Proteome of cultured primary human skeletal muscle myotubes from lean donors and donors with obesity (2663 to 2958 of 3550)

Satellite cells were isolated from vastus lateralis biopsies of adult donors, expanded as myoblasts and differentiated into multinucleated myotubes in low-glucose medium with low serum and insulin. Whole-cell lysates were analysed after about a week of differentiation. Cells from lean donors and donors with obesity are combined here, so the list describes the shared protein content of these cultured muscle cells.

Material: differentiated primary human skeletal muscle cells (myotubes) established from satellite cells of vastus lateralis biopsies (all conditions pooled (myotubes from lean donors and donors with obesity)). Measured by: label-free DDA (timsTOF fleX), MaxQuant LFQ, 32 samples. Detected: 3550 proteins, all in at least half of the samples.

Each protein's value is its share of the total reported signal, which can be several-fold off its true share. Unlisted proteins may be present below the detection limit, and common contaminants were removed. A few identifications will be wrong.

Rank	Gene	Share (ppm)	Seen in
2663	DHX29	41	32/32
2664	SUMF1	41	32/32
2665	PUM3	41	32/32
2666	AASDHPPT	41	32/32
2667	MACROD1	40	29/32
2668	PRRC2C	40	31/32
2669	PDCD10	40	24/32
2670	CHID1	40	32/32
2671	VPS39	40	32/32
2672	MNS1	40	21/32
2673	CNTNAP1	40	32/32
2674	BOP1	40	32/32
2675	DNAJA3	40	32/32
2676	EIF2B5	40	32/32
2677	HEATR1	40	28/32
2678	ARMCX1	40	32/32
2679	GLTP	40	20/32
2680	CDH2	40	29/32
2681	FAS	40	32/32
2682	BCLAF1	40	31/32
2683	VPS18	40	32/32
2684	WIPI2	40	31/32
2685	MAP2K4	40	25/32
2686	CPSF7	40	31/32
2687	GABARAP/GABARAPL1	40	32/32
2688	BLOC1S1	40	30/32
2689	CSNK1A1	40	32/32
2690	PGAM5	40	32/32
2691	STK3	40	31/32
2692	DNAJC19	40	32/32
2693	BMP2K	40	32/32
2694	SLC35B2	40	27/32
2695	NOL9	40	32/32
2696	TEX10	40	32/32
2697	DHRS1	40	32/32
2698	CD2AP	39	32/32
2699	PLA2G4A	39	32/32
2700	RPL26L1	39	26/32
2701	SH3KBP1	39	32/32
2702	SYNJ2BP	39	27/32
2703	SHOC2	39	32/32
2704	STXBP2	39	31/32
2705	CCS	39	29/32
2706	SCO2	39	30/32
2707	UAP1L1	39	32/32
2708	NIF3L1	39	32/32
2709	TRIP12	39	32/32
2710	OSBPL3	39	31/32
2711	COMMD2	39	32/32
2712	TMOD2	39	28/32
2713	ALG11	39	31/32
2714	MAN2A1	39	30/32
2715	NCK1	39	32/32
2716	TATDN1	39	32/32
2717	NDUFB3	38	26/32
2718	PRP4K	38	31/32
2719	PDP1	38	32/32
2720	MRPL2	38	31/32
2721	HSPA2	38	31/32
2722	ERI3	38	32/32
2723	ATXN2L	38	32/32
2724	POLR2B	38	32/32
2725	GTPBP1	38	32/32
2726	SFRP4	38	24/32
2727	RABEP2	38	31/32
2728	MIA3	38	32/32
2729	TIPRL	38	32/32
2730	ITGA1	38	32/32
2731	BLMH	38	32/32
2732	NRDC	38	32/32
2733	PLA2G15	38	32/32
2734	CCDC50	38	30/32
2735	TMED5	38	29/32
2736	COL14A1	38	28/32
2737	PDXDC1	38	32/32
2738	TMEM50A	38	30/32
2739	NT5C	38	32/32
2740	FKBP14	37	31/32
2741	FHIP2A	37	32/32
2742	TTC28	37	21/32
2743	TTC9C	37	32/32
2744	CSNK2A2	37	32/32
2745	TBRG4	37	32/32
2746	FKBP15	37	32/32
2747	PRKG1	37	31/32
2748	SMARCC2	37	32/32
2749	RUSF1	37	23/32
2750	MRPL47	37	32/32
2751	BCKDHB	37	32/32
2752	MCCC1	37	32/32
2753	CD55	37	32/32
2754	PPFIA1	37	32/32
2755	MRPS7	37	32/32
2756	ZFR	37	32/32
2757	NDUFA7	37	31/32
2758	WASHC3	37	32/32
2759	USP24	37	32/32
2760	POLR2C	37	32/32
2761	TSG101	37	32/32
2762	PRPF40A	37	31/32
2763	POGLUT3	37	32/32
2764	BCKDHA	37	31/32
2765	TMEM106B	37	29/32
2766	ATP11C	37	32/32
2767	TMEM205	37	30/32
2768	C1S	37	28/32
2769	VPS45	37	32/32
2770	TNS3	37	30/32
2771	SAMD9	36	31/32
2772	PEDS1	36	25/32
2773	FRMD6	36	32/32
2774	HGSNAT	36	25/32
2775	NUP43	36	30/32
2776	MRPL15	36	32/32
2777	XRN2	36	32/32
2778	SDR39U1	36	32/32
2779	ARHGEF7	36	32/32
2780	SMPD1	36	31/32
2781	CARD19	36	32/32
2782	CARMIL1	36	32/32
2783	SIK3	36	30/32
2784	TRADD	36	31/32
2785	UBE2D1/UBE2D4	36	22/32
2786	DIP2B	36	32/32
2787	TOP1	36	31/32
2788	HK2	36	32/32
2789	TPRKB	36	30/32
2790	WDR3	36	32/32
2791	RGPD3/RGPD4/RGPD8/…	36	25/32
2792	MMAB	36	24/32
2793	ASAP2	36	27/32
2794	MRPL16	36	30/32
2795	KLC2	36	30/32
2796	RDH5	36	29/32
2797	FYCO1	36	32/32
2798	EFR3A	36	32/32
2799	PARL	36	24/32
2800	FXR2	36	30/32
2801	PTER	36	31/32
2802	LYRM4	36	32/32
2803	LDLR	36	29/32
2804	EHBP1	36	31/32
2805	ERAP2	36	23/32
2806	FHL3	35	29/32
2807	UQCC2	35	32/32
2808	AHR	35	28/32
2809	RP2	35	31/32
2810	ABHD12	35	32/32
2811	LAS1L	35	32/32
2812	ABHD16A	35	29/32
2813	NHERF1	35	24/32
2814	ABHD11	35	32/32
2815	HYCC1	35	25/32
2816	HDHD5	35	30/32
2817	SLK	35	32/32
2818	UBR1	35	32/32
2819	FBXL18	35	32/32
2820	TFCP2	35	31/32
2821	NUMB	35	32/32
2822	PELO	35	31/32
2823	BCAS2	35	27/32
2824	SORBS3	35	32/32
2825	IFT27	35	30/32
2826	DENND10/DENND10P1	35	27/32
2827	MICU2	35	23/32
2828	TBC1D8B	35	31/32
2829	GTF2I	35	30/32
2830	GRWD1	35	23/32
2831	ELMOD2	35	32/32
2832	DPP9	35	32/32
2833	NUDT4/NUDT4B	35	32/32
2834	MTMR6	35	32/32
2835	PIR	35	32/32
2836	LRRFIP2	35	30/32
2837	GFM2	35	32/32
2838	CASK	35	32/32
2839	IGBP1	35	21/32
2840	DNAJC8	35	31/32
2841	WDR18	35	32/32
2842	RPP30	35	32/32
2843	DNAJC7	34	19/32
2844	GPR89B/GPR89A	34	32/32
2845	COMMD4	34	32/32
2846	C19orf25	34	32/32
2847	HDAC2	34	29/32
2848	MYL11	34	21/32
2849	LDAF1	34	18/32
2850	PACS1	34	32/32
2851	TIMM8B	34	27/32
2852	LMOD1	34	30/32
2853	PPIH	34	29/32
2854	SF3B5	34	30/32
2855	IFIT5	34	32/32
2856	ARHGEF12	34	28/32
2857	TRAPPC8	34	32/32
2858	CUL4A	34	32/32
2859	INPP1	34	29/32
2860	CHMP4A	34	28/32
2861	BCKDK	34	31/32
2862	DDX46	34	32/32
2863	RPA3	34	31/32
2864	ADI1	34	32/32
2865	GPAA1	34	32/32
2866	ITGBL1	33	30/32
2867	SRRT	33	32/32
2868	BAG5	33	32/32
2869	VAV2	33	31/32
2870	CCDC127	33	27/32
2871	PPID	33	32/32
2872	ABCF2	33	32/32
2873	BABAM2	33	32/32
2874	VPS53	33	31/32
2875	SSH3	33	29/32
2876	CDK4	33	32/32
2877	MYLK	33	23/32
2878	ANK1	33	32/32
2879	ARHGAP6	33	32/32
2880	SDSL	33	32/32
2881	MRI1	33	32/32
2882	MRPS31	33	32/32
2883	SMU1	33	32/32
2884	LNPEP	33	32/32
2885	HSPA14	33	32/32
2886	ACSS3	33	32/32
2887	ATAD3B	33	30/32
2888	PC	33	32/32
2889	TRMT10C	33	32/32
2890	YTHDF2	33	28/32
2891	EIF4G3	33	32/32
2892	CLEC3B	33	32/32
2893	PRKACB	33	32/32
2894	SYNE3	33	31/32
2895	LPCAT1	33	32/32
2896	MSRB2	33	24/32
2897	MRPL46	33	22/32
2898	MRPL43	33	20/32
2899	RELCH	33	32/32
2900	GOLM2	33	22/32
2901	RNF14	33	29/32
2902	PCID2	33	32/32
2903	CORO2B	33	31/32
2904	FAM120B	33	25/32
2905	FUCA1	33	29/32
2906	NUB1	33	32/32
2907	RAD50	32	32/32
2908	MRPS23	32	22/32
2909	CUL1	32	32/32
2910	OXR1	32	32/32
2911	PTDSS2	32	28/32
2912	JAGN1	32	27/32
2913	DAG1	32	24/32
2914	USP39	32	31/32
2915	ABCF3	32	32/32
2916	EXOC6B	32	32/32
2917	FUCA2	32	31/32
2918	DOCK5	32	29/32
2919	QTRT1	32	27/32
2920	PCYOX1L	32	32/32
2921	TOR1B	32	32/32
2922	IGF2BP1	32	28/32
2923	BPNT2	32	31/32
2924	HTT	32	31/32
2925	RIPK1	32	32/32
2926	MICU1	32	32/32
2927	DDX42	32	32/32
2928	TMED3	32	32/32
2929	LAMB1	32	32/32
2930	ANTXR2	32	32/32
2931	PREPL	32	31/32
2932	XPNPEP2	32	25/32
2933	SARS2	32	32/32
2934	FRYL	32	22/32
2935	SERPINE2	32	32/32
2936	PAAF1	32	32/32
2937	SLC27A1	31	32/32
2938	BLOC1S3	31	31/32
2939	ENY2	31	31/32
2940	NF1	31	32/32
2941	RTN2	31	30/32
2942	CD109	31	25/32
2943	PEAK1	31	32/32
2944	FOCAD	31	32/32
2945	NOL6	31	28/32
2946	BABAM1	31	19/32
2947	PLCG1	31	30/32
2948	PIP4P1	31	29/32
2949	TLR3	31	32/32
2950	ELP1	31	27/32
2951	MTA2	31	32/32
2952	PLPBP	31	25/32
2953	GK/GK3	31	28/32
2954	UCHL5	31	31/32
2955	CLCC1	31	28/32
2956	COA3	31	25/32
2957	SQLE	31	32/32
2958	DR1	31	29/32